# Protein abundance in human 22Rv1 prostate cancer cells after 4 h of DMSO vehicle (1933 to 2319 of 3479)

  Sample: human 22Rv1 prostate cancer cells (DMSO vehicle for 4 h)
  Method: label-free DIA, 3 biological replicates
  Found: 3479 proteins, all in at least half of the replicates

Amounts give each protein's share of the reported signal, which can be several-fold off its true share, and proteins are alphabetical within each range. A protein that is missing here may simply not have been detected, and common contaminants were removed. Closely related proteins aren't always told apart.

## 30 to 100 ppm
gene,protein_id,name
AAAS,Q9NRG9,Aladin
ABCE1,P61221,ATP-binding cassette sub-family E member 1
ACAD9,Q9H845,"Complex I assembly factor ACAD9, mitochondrial"
ACADS,P16219,"Short-chain specific acyl-CoA dehydrogenase, mitochondrial"
ACADSB,P45954,"Short/branched chain specific acyl-CoA dehydrogenase, mitochondrial"
ACOT13,Q9NPJ3,Acyl-coenzyme A thioesterase 13
ADD1,P35611,Alpha-adducin
AFG2B,Q9BVQ7,ATPase family gene 2 protein homolog B
AGK,Q53H12,"Acylglycerol kinase, mitochondrial"
AGPAT1,Q99943,1-acyl-sn-glycerol-3-phosphate acyltransferase alpha
AHCYL2,Q96HN2,Adenosylhomocysteinase 3
AK6,Q9Y3D8,Adenylate kinase isoenzyme 6
AKAP17A,Q02040,A-kinase anchor protein 17A
ANAPC1,Q9H1A4,Anaphase-promoting complex subunit 1
ANK3,Q12955,Ankyrin-3
ANKLE2,Q86XL3,Ankyrin repeat and LEM domain-containing protein 2
ANP32B,Q92688,Acidic leucine-rich nuclear phosphoprotein 32 family member B
ANXA1,P04083,Annexin A1
AP1M2,Q9Y6Q5,AP-1 complex subunit mu-2
AP2B1,P63010,AP-2 complex subunit beta
AP2M1,Q96CW1,AP-2 complex subunit mu
ARID1B,Q8NFD5,AT-rich interactive domain-containing protein 1B
ARL2BP,Q9Y2Y0,ADP-ribosylation factor-like protein 2-binding protein
ARL6IP5,O75915,PRA1 family protein 3
ARPC5L,Q9BPX5,Actin-related protein 2/3 complex subunit 5-like protein
ASB9,Q96DX5,Ankyrin repeat and SOCS box protein 9
ASPSCR1,Q9BZE9,Tether containing UBX domain for GLUT4
ATG3,Q9NT62,Ubiquitin-like-conjugating enzyme ATG3
ATL2,Q8NHH9,Atlastin-2
ATP5MG,O75964,"ATP synthase F(0) complex subunit g, mitochondrial"
ATP5PB,P24539,"ATP synthase peripheral stalk subunit b, mitochondrial"
ATP6V1H,Q9UI12,V-type proton ATPase subunit H
BAG2,O95816,BAG family molecular chaperone regulator 2
BAG3,O95817,BAG family molecular chaperone regulator 3
BCOR,Q6W2J9,BCL-6 corepressor
BORCS6,Q96GS4,BLOC-1-related complex subunit 6
BRD8,Q9H0E9,Bromodomain-containing protein 8
C12orf57,Q99622,Protein C10
C19orf25,Q9UFG5,UPF0449 protein C19orf25
C1orf122,Q6ZSJ8,Uncharacterized protein C1orf122
C5orf24,Q7Z6I8,UPF0461 protein C5orf24
C9orf78,Q9NZ63,Splicing factor C9orf78
CALD1,Q05682,Caldesmon
CAPNS1,P04632,Calpain small subunit 1
CBX8,Q9HC52,Chromobox protein homolog 8
CCDC167,Q9P0B6,Coiled-coil domain-containing protein 167
CCDC25,Q86WR0,Coiled-coil domain-containing protein 25
CCDC43,Q96MW1,Coiled-coil domain-containing protein 43
CCDC6,Q16204,Coiled-coil domain-containing protein 6
CCND1,P24385,G1/S-specific cyclin-D1
CDCA8,Q53HL2,Borealin
CDK11B/CDK11A,P21127,Cyclin-dependent kinase 11B
CDK5RAP3,Q96JB5,CDK5 regulatory subunit-associated protein 3
CDKN1A,P38936,Cyclin-dependent kinase inhibitor 1
CDYL,Q9Y232,Chromodomain Y-like protein
CDYL2,Q8N8U2,Chromodomain Y-like protein 2
CENPF,P49454,Centromere protein F
CEP131,Q9UPN4,Centrosomal protein of 131 kDa
CFL2,Q9Y281,Cofilin-2
CHAF1B,Q13112,Chromatin assembly factor 1 subunit B
CHCHD5,Q9BSY4,Coiled-coil-helix-coiled-coil-helix domain-containing protein 5
CHD1L,Q86WJ1,Chromodomain-helicase-DNA-binding protein 1-like
CHMP2B,Q9UQN3,Charged multivesicular body protein 2b
CHORDC1,Q9UHD1,Cysteine and histidine-rich domain-containing protein 1
CIAO1,O76071,Probable cytosolic iron-sulfur protein assembly protein CIAO1
CIAO2A,Q9H5X1,Cytosolic iron-sulfur assembly component 2A
CIAO2B,Q9Y3D0,Cytosolic iron-sulfur assembly component 2B
CISD3,P0C7P0,"CDGSH iron-sulfur domain-containing protein 3, mitochondrial"
CLGN,O14967,Calmegin
CLINT1,Q14677,Clathrin interactor 1
CLPTM1,O96005,Putative lipid scramblase CLPTM1
CNOT3,O75175,CCR4-NOT transcription complex subunit 3
CNPY3,Q9BT09,Protein canopy homolog 3
COQ7,Q99807,"NADPH-dependent 3-demethoxyubiquinone 3-hydroxylase, mitochondrial"
COX7A2,P14406,"Cytochrome c oxidase subunit 7A2, mitochondrial"
CPE,P16870,Carboxypeptidase E
CPSF2,Q9P2I0,Cleavage and polyadenylation specificity factor subunit 2
CPSF3,Q9UKF6,Cleavage and polyadenylation specificity factor subunit 3
CPSF4,O95639,Cleavage and polyadenylation specificity factor subunit 4
CRK,P46108,Adapter molecule crk
CSNK1D,P48730,Casein kinase I isoform delta
CSNK2A2,P19784,Casein kinase II subunit alpha'
CSTF1,Q05048,Cleavage stimulation factor subunit 1
CTBP2/CTBP1,P56545,C-terminal-binding protein 2
CUSTOS,Q96C57,Protein CUSTOS
CWC15,Q9P013,Spliceosome-associated protein CWC15 homolog
D2HGDH,Q8N465,"D-2-hydroxyglutarate dehydrogenase, mitochondrial"
DCAF13,Q9NV06,DDB1- and CUL4-associated factor 13
DCTN1,Q14203,Dynactin subunit 1
DCUN1D5,Q9BTE7,DCN1-like protein 5
DDX10,Q13206,Probable ATP-dependent RNA helicase DDX10
DDX28,Q9NUL7,Probable ATP-dependent RNA helicase DDX28
DDX52,Q9Y2R4,Probable ATP-dependent RNA helicase DDX52
DENR,O43583,Density-regulated protein
DHTKD1,Q96HY7,2-oxoadipate dehydrogenase complex component E1
DHX38,Q92620,Pre-mRNA-splicing factor ATP-dependent RNA helicase PRP16
DHX57/DHX36,Q6P158,Putative ATP-dependent RNA helicase DHX57
DIABLO,Q9NR28,Diablo IAP-binding mitochondrial protein
DIS3,Q9Y2L1,Exosome complex exonuclease RRP44
DLG1,Q12959,Disks large homolog 1
DPP4,P27487,Dipeptidyl peptidase 4
DUSP12,Q9UNI6,Dual specificity protein phosphatase 12
EEA1,Q15075,Early endosome antigen 1
EGLN1,Q9GZT9,Egl nine homolog 1
EHMT1,Q9H9B1,Histone-lysine N-methyltransferase EHMT1
EIF1AY/EIF1AX,O14602,"Eukaryotic translation initiation factor 1A, Y-chromosomal"
EIF2S3,P41091,Eukaryotic translation initiation factor 2 subunit 3
EIF3K,Q9UBQ5,Eukaryotic translation initiation factor 3 subunit K
ELAC2,Q9BQ52,Zinc phosphodiesterase ELAC protein 2
ELOC,Q15369,Elongin-C
EML4,Q9HC35,Echinoderm microtubule-associated protein-like 4
ENDOG,Q14249,"Endonuclease G, mitochondrial"
EPB41,P11171,Protein 4.1
EPHB4,P54760,Ephrin type-B receptor 4
EPHX2,P34913,Bifunctional epoxide hydrolase 2
ERAL1,O75616,"GTPase Era, mitochondrial"
ERGIC3,Q9Y282,Endoplasmic reticulum-Golgi intermediate compartment protein 3
ERLIN2,O94905,Erlin-2
ERMP1,Q7Z2K6,Endoplasmic reticulum metallopeptidase 1
ESF1,Q9H501,ESF1 homolog
FABP5,Q01469,Fatty acid-binding protein 5
FAM241B,Q96D05,Protein FAM241B
FAM8A1,Q9UBU6,Protein FAM8A1
FSAF1,Q8NDD1,40S small subunit processome assembly factor 1
GARS1,P41250,Glycine--tRNA ligase
GCDH,Q92947,"Glutaryl-CoA dehydrogenase, mitochondrial"
GCLC,P48506,Glutamate--cysteine ligase catalytic subunit
GIPC1,O14908,PDZ domain-containing protein GIPC1
GLOD4,Q9HC38,Glyoxalase domain-containing protein 4
GNL2,Q13823,Nucleolar GTP-binding protein 2
GNPNAT1,Q96EK6,Glucosamine 6-phosphate N-acetyltransferase
GOLGA3,Q08378,Golgin subfamily A member 3
GOLGA5,Q8TBA6,Golgin subfamily A member 5
GOLGB1,Q14789,Golgin subfamily B member 1
GOPC,Q9HD26,Golgi-associated PDZ and coiled-coil motif-containing protein
GPAA1,O43292,GPI-anchor transamidase component GPAA1
GPALPP1,Q8IXQ4,GPALPP motifs-containing protein 1
GRHL2,Q6ISB3,Grainyhead-like protein 2 homolog
GRWD1,Q9BQ67,Glutamate-rich WD repeat-containing protein 1
GSPT1,P15170,Eukaryotic peptide chain release factor GTP-binding subunit ERF3A
GTF3C1,Q12789,General transcription factor 3C polypeptide 1
GTPBP3,Q969Y2,"5-taurinomethyluridine-[tRNA] synthase subunit GTPB3, mitochondrial"
HDHD3,Q9BSH5,Haloacid dehalogenase-like hydrolase domain-containing protein 3
HEATR5B,Q9P2D3,HEAT repeat-containing protein 5B
HECTD1,Q9ULT8,E3 ubiquitin-protein ligase HECTD1
HEXA,P06865,Beta-hexosaminidase subunit alpha
HIP1,O00291,Huntingtin-interacting protein 1
HIP1R,O75146,Huntingtin-interacting protein 1-related protein
HIRIP3,Q9BW71,HIRA-interacting protein 3
HM13,Q8TCT9,Signal peptide peptidase
HOOK1,Q9UJC3,Protein Hook homolog 1
HTATSF1,O43719,17S U2 SnRNP complex component HTATSF1
HTRA2,O43464,"Serine protease HTRA2, mitochondrial"
ICAM5,Q9UMF0,Intercellular adhesion molecule 5
IGF2BP1,Q9NZI8,Insulin-like growth factor 2 mRNA-binding protein 1
INCENP,Q9NQS7,Inner centromere protein
IPO9,Q96P70,Importin-9
ISOC1,Q96CN7,Isochorismatase domain-containing protein 1
ITPA,Q9BY32,Inosine triphosphate pyrophosphatase
KIF13B,Q9NQT8,Kinesin-like protein KIF13B
KIF22,Q14807,Kinesin-like protein KIF22
KPNA4,O00629,Importin subunit alpha-3
KRR1,Q13601,KRR1 small subunit processome component homolog
L2HGDH,Q9H9P8,"L-2-hydroxyglutarate dehydrogenase, mitochondrial"
LACTB2,Q53H82,Endoribonuclease LACTB2
LIMD1,Q9UGP4,LIM domain-containing protein 1
LIN7C,Q9NUP9,Protein lin-7 homolog C
LMO7,Q8WWI1,LIM domain only protein 7
LRWD1,Q9UFC0,Leucine-rich repeat and WD repeat-containing protein 1
LSM14B,Q9BX40,Protein LSM14 homolog B
LSR,Q86X29,Lipolysis-stimulated lipoprotein receptor
LSS,P48449,Lanosterol synthase
LTA4H,P09960,Leukotriene A-4 hydrolase
LYPLA1,O75608,Acyl-protein thioesterase 1
LYSMD2,Q8IV50,LysM and putative peptidoglycan-binding domain-containing protein 2
MAFF,Q9ULX9,Transcription factor MafF
MAP2K4,P45985,Dual specificity mitogen-activated protein kinase kinase 4
MARCHF5,Q9NX47,E3 ubiquitin-protein ligase MARCHF5
MAVS,Q7Z434,Mitochondrial antiviral-signaling protein
MBD2,Q9UBB5,Methyl-CpG-binding domain protein 2
MBD3,O95983,Methyl-CpG-binding domain protein 3
MCAT,Q8IVS2,"Malonyl-CoA-acyl carrier protein transacylase, mitochondrial"
MED14,O60244,Mediator of RNA polymerase II transcription subunit 14
MED20,Q9H944,Mediator of RNA polymerase II transcription subunit 20
MEF2D,Q14814,Myocyte-specific enhancer factor 2D
METAP2,P50579,Methionine aminopeptidase 2
METTL1,Q9UBP6,tRNA (guanine-N(7)-)-methyltransferase
METTL13,Q8N6R0,eEF1A lysine and N-terminal methyltransferase
METTL26,Q96S19,Methyltransferase-like 26
METTL3,Q86U44,N(6)-adenosine-methyltransferase catalytic subunit METTL3
MFF,Q9GZY8,Mitochondrial fission factor
MFN2,O95140,Mitofusin-2
MISP,Q8IVT2,Mitotic interactor and substrate of PLK1
MMS19,Q96T76,MMS19 nucleotide excision repair protein homolog
MMTAG2,Q9BU76,Multiple myeloma tumor-associated protein 2
MORC2,Q9Y6X9,ATPase MORC2
MPLKIP,Q8TAP9,M-phase-specific PLK1-interacting protein
MPZL1,O95297,Myelin protein zero-like protein 1
MRPL24,Q96A35,Large ribosomal subunit protein uL24m
MRPL34,Q9BQ48,Large ribosomal subunit protein bL34m
MRPL4,Q9BYD3,Large ribosomal subunit protein uL4m
MRPL40,Q9NQ50,Large ribosomal subunit protein mL40
MRPL52,Q86TS9,Large ribosomal subunit protein mL52
MRPS2,Q9Y399,Small ribosomal subunit protein uS2m
MRPS25,P82663,Small ribosomal subunit protein mS25
MRPS30,Q9NP92,Large ribosomal subunit protein mL65
MSRB2,Q9Y3D2,"Methionine-R-sulfoxide reductase B2, mitochondrial"
MTA1,Q13330,Metastasis-associated protein MTA1
MTPN,P58546,Myotrophin
MVB12A,Q96EY5,Multivesicular body subunit 12A
NAPG,Q99747,Gamma-soluble NSF attachment protein
NCAM2,O15394,Neural cell adhesion molecule 2
NDRG1,Q92597,Protein NDRG1
NDUFA4,O00483,Cytochrome c oxidase subunit NDUFA4
NDUFB7,P17568,NADH dehydrogenase [ubiquinone] 1 beta subcomplex subunit 7
NDUFS8,O00217,"NADH dehydrogenase [ubiquinone] iron-sulfur protein 8, mitochondrial"
NEU1,Q99519,Sialidase-1
NFATC2IP,Q8NCF5,NFATC2-interacting protein
NIPBL,Q6KC79,Nipped-B-like protein
NIT1,Q86X76,Deaminated glutathione amidase
NIT2,Q9NQR4,Omega-amidase NIT2
NOC3L,Q8WTT2,Nucleolar complex protein 3 homolog
NOL6,Q9H6R4,Nucleolar protein 6
NOSIP,Q9Y314,Nitric oxide synthase-interacting protein
NPDC1,Q9NQX5,Neural proliferation differentiation and control protein 1
NPLOC4,Q8TAT6,Nuclear protein localization protein 4 homolog
NSUN5,Q96P11,28S rRNA (cytosine-C(5))-methyltransferase
NT5C3A,Q9H0P0,Cytosolic 5'-nucleotidase 3A
NT5DC1,Q5TFE4,5'-nucleotidase domain-containing protein 1
NUBP2,Q9Y5Y2,Cytosolic Fe-S cluster assembly factor NUBP2
NUDCD3,Q8IVD9,NudC domain-containing protein 3
NUDT8,Q8WV74,Mitochondrial coenzyme A diphosphatase NUDT8
NUMB,P49757,Protein numb homolog
NUP43,Q8NFH3,Nucleoporin Nup43
NUP54,Q7Z3B4,Nucleoporin p54
NUP62,P37198,Nuclear pore glycoprotein p62
NUP88,Q99567,Nuclear pore complex protein Nup88
OSGEP,Q9NPF4,tRNA N6-adenosine threonylcarbamoyltransferase
OSTC,Q9NRP0,Oligosaccharyltransferase complex subunit OSTC
OTUB1,Q96FW1,Ubiquitin thioesterase OTUB1
P3H3,Q8IVL6,Prolyl 3-hydroxylase 3
PABPC4,Q13310,Polyadenylate-binding protein 4
PAIP1,Q9H074,Polyadenylate-binding protein-interacting protein 1
PAIP2,Q9BPZ3,Polyadenylate-binding protein-interacting protein 2
PAPSS1,O43252,Bifunctional 3'-phosphoadenosine 5'-phosphosulfate synthase 1
PBRM1,Q86U86,Protein polybromo-1
PCSK1N,Q9UHG2,ProSAAS
PCYT1A,P49585,Choline-phosphate cytidylyltransferase A
PCYT2,Q99447,Ethanolamine-phosphate cytidylyltransferase
PDF,Q9HBH1,"Peptide deformylase, mitochondrial"
PDLIM7,Q9NR12,PDZ and LIM domain protein 7
PDZD11,Q5EBL8,PDZ domain-containing protein 11
PFDN4,Q9NQP4,Prefoldin subunit 4
PGM1,P36871,Phosphoglucomutase-1
PGP,A6NDG6,Glycerol-3-phosphate phosphatase
PHACTR4,Q8IZ21,Phosphatase and actin regulator 4
PHC3,Q8NDX5,Polyhomeotic-like protein 3
PHF6,Q8IWS0,PHD finger protein 6
PHLDA2,Q53GA4,Pleckstrin homology-like domain family A member 2
PIR,O00625,Pirin
PKN1,Q16512,Serine/threonine-protein kinase N1
PLAA,Q9Y263,Phospholipase A-2-activating protein
PLS1,Q14651,Plastin-1
POFUT1,Q9H488,GDP-fucose protein O-fucosyltransferase 1
POLD3,Q15054,DNA polymerase delta subunit 3
POLE,Q07864,DNA polymerase epsilon catalytic subunit A
POLR2B,P30876,DNA-directed RNA polymerase II subunit RPB2
POLR2I,P36954,DNA-directed RNA polymerase II subunit RPB9
POLR3F,Q9H1D9,DNA-directed RNA polymerase III subunit RPC6
POLR3K,Q9Y2Y1,DNA-directed RNA polymerase III subunit RPC10
POU2F1,P14859,"POU domain, class 2, transcription factor 1"
PPFIA1,Q13136,Liprin-alpha-1
PPHLN1,Q8NEY8,Periphilin-1
PPID,Q08752,Peptidyl-prolyl cis-trans isomerase D
PPIL2,Q13356,RING-type E3 ubiquitin-protein ligase PPIL2
PPIL4,Q8WUA2,Peptidyl-prolyl cis-trans isomerase-like 4
PPM1A,P35813,Protein phosphatase 1A
PPP2R1B,P30154,Serine/threonine-protein phosphatase 2A 65 kDa regulatory subunit A beta isoform
PPP4R2,Q9NY27,Serine/threonine-protein phosphatase 4 regulatory subunit 2
PRCC,Q92733,Proline-rich protein PRCC
PRMT6,Q96LA8,Protein arginine N-methyltransferase 6
PRPSAP1,Q14558,Phosphoribosyl pyrophosphate synthase-associated protein 1
PRPSAP2,O60256,Phosphoribosyl pyrophosphate synthase-associated protein 2
PRR36,Q9H6K5,Proline-rich protein 36
PSMB7,Q99436,Proteasome subunit beta type-7
PSMC5,P62195,26S proteasome regulatory subunit 8
PSMD11,O00231,26S proteasome non-ATPase regulatory subunit 11
PSMD12,O00232,26S proteasome non-ATPase regulatory subunit 12
PSMD14,O00487,26S proteasome non-ATPase regulatory subunit 14
PSME4,Q14997,Proteasome activator complex subunit 4
PTPN23,Q9H3S7,Tyrosine-protein phosphatase non-receptor type 23
PYCR2,Q96C36,Pyrroline-5-carboxylate reductase 2
QKI,Q96PU8,KH domain-containing RNA-binding protein QKI
RAB12,Q6IQ22,Ras-related protein Rab-12
RAB2A,P61019,Ras-related protein Rab-2A
RAB5A,P20339,Ras-related protein Rab-5A
RAB8A,P61006,Ras-related protein Rab-8A
RABAC1,Q9UI14,Prenylated Rab acceptor protein 1
RAD18,Q9NS91,E3 ubiquitin-protein ligase RAD18
RB1,P06400,Retinoblastoma-associated protein
RBM19,Q9Y4C8,Probable RNA-binding protein 19
RBM34,P42696,RNA-binding protein 34
RDH14,Q9HBH5,Retinol dehydrogenase 14
RDX,P35241,Radixin
RELA,Q04206,Transcription factor p65
REXO4,Q9GZR2,RNA exonuclease 4
RHOG,P84095,Rho-related GTP-binding protein RhoG
RPA2,P15927,Replication protein A 32 kDa subunit
RPL37A,P61513,Large ribosomal subunit protein eL43
RPN2,P04844,Dolichyl-diphosphooligosaccharide--protein glycosyltransferase subunit 2
RPP14,O95059,Ribonuclease P protein subunit p14
RPP25L,Q8N5L8,Ribonuclease P protein subunit p25-like protein
RRM1,P23921,Ribonucleoside-diphosphate reductase large subunit
RTF1,Q92541,RNA polymerase-associated protein RTF1 homolog
SAMD1,Q6SPF0,Sterile alpha motif domain-containing protein 1
SARM1,Q6SZW1,NAD(+) hydrolase SARM1
SARS2,Q9NP81,"Serine--tRNA ligase, mitochondrial"
SCAF8,Q9UPN6,SR-related and CTD-associated factor 8
SCML2,Q9UQR0,Sex comb on midleg-like protein 2
SDAD1,Q9NVU7,Protein SDA1 homolog
SEC24A,O95486,Protein transport protein Sec24A
SEC62,Q99442,Translocation protein SEC62
SFSWAP,Q12872,"Splicing factor, suppressor of white-apricot homolog"
SH3GLB1,Q9Y371,Endophilin-B1
SLBP,Q14493,Histone RNA hairpin-binding protein
SLC4A1AP,Q9BWU0,Kanadaptin
SMARCB1,Q12824,SWI/SNF-related matrix-associated actin-dependent regulator of chromatin subfamily B member 1
SMARCC1,Q92922,SWI/SNF complex subunit SMARCC1
SMARCC2,Q8TAQ2,SWI/SNF complex subunit SMARCC2
SMARCD3/SMARCD2,Q6STE5,SWI/SNF-related matrix-associated actin-dependent regulator of chromatin subfamily D member 3
SMCHD1,A6NHR9,Structural maintenance of chromosomes flexible hinge domain-containing protein 1
SNAP25,P60880,Synaptosomal-associated protein 25
SNAPIN,O95295,SNARE-associated protein Snapin
SPAG9,O60271,C-Jun-amino-terminal kinase-interacting protein 4
SRPK2,P78362,SRSF protein kinase 2
SRRM1,Q8IYB3,Serine/arginine repetitive matrix protein 1
SRSF8,Q9BRL6,Serine/arginine-rich splicing factor 8
SSX2,Q16385,Protein SSX2
STAU2,Q9NUL3,Double-stranded RNA-binding protein Staufen homolog 2
STRN4,Q9NRL3,Striatin-4
STX4,Q12846,Syntaxin-4
STX7,O15400,Syntaxin-7
SUPT6H,Q7KZ85,Transcription elongation factor SPT6
SURF1,Q15526,Surfeit locus protein 1
SYNGR2,O43760,Synaptogyrin-2
TAF4,O00268,Transcription initiation factor TFIID subunit 4
TBCD,Q9BTW9,Tubulin-specific chaperone D
TCEA3,O75764,Transcription elongation factor A protein 3
TFAP2D,Q7Z6R9,Transcription factor AP-2-delta
TFAP4,Q01664,Transcription factor AP-4
THOC3,Q96J01,THO complex subunit 3
TIMM29,Q9BSF4,Mitochondrial import inner membrane translocase subunit Tim29
TJP2,Q9UDY2,Tight junction protein 2
TMA7,Q9Y2S6,Translation machinery-associated protein 7
TMEM41B,Q5BJD5,Transmembrane protein 41B
TMX2,Q9Y320,Thioredoxin-related transmembrane protein 2
TMX3,Q96JJ7,Protein disulfide-isomerase TMX3
TONSL,Q96HA7,Tonsoku-like protein
TOR2A,Q5JU69,Torsin-2A
TPP2,P29144,Tripeptidyl-peptidase 2
TRMT1,Q9NXH9,tRNA (guanine(26)-N(2))-dimethyltransferase
TSEN34,Q9BSV6,tRNA-splicing endonuclease subunit Sen34
TSPYL2,Q9H2G4,Testis-specific Y-encoded-like protein 2
TSR1,Q2NL82,Pre-rRNA-processing protein TSR1 homolog
TSSC4,Q9Y5U2,U5 small nuclear ribonucleoprotein TSSC4
TXN,P10599,Thioredoxin
UBAC2,Q8NBM4,Ubiquitin-associated domain-containing protein 2
UBAP2,Q5T6F2,Ubiquitin-associated protein 2
UBN2,Q6ZU65,Ubinuclein-2
UBXN4,Q92575,UBX domain-containing protein 4
UNC45A,Q9H3U1,Protein unc-45 homolog A
UROD,P06132,Uroporphyrinogen decarboxylase
USO1,O60763,General vesicular transport factor p115
USP36,Q9P275,Ubiquitin carboxyl-terminal hydrolase 36
UTP20,O75691,Small subunit processome component 20 homolog
VAPA,Q9P0L0,Vesicle-associated membrane protein-associated protein A
VAPB,O95292,Vesicle-associated membrane protein-associated protein B/C
VMA22,Q96NT0,Vacuolar ATPase assembly protein VMA22
WDR12,Q9GZL7,Ribosome biogenesis protein WDR12
WDR36,Q8NI36,WD repeat-containing protein 36
WDR75,Q8IWA0,WD repeat-containing protein 75
WNK1,Q9H4A3,Serine/threonine-protein kinase WNK1
YARS2,Q9Y2Z4,"Tyrosine--tRNA ligase, mitochondrial"
ZFR,Q96KR1,Zinc finger RNA-binding protein
ZMYND8,Q9ULU4,MYND-type zinc finger-containing chromatin reader ZMYND8
ZNF512,Q96ME7,Zinc finger protein 512
ZNF800,Q2TB10,Zinc finger protein 800